## Fjoh_4590, Glyceraldehyde-3-phosphate dehydrogenase, Flavobacterium johnsoniae

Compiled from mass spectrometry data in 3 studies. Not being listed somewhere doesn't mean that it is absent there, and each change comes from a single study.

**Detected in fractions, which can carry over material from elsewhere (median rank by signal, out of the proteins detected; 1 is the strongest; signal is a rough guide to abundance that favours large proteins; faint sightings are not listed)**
- cultured cells, soluble fraction	no. 34 of 2400 (1 study)
- cultured cells, culture medium	no. 74 of 1200 (1 study)
- cultured cells, membranes	no. 210 of 1700 (2 studies, 160 to 270)
- cultured cells, outer membrane	no. 360 of 1800 (1 study)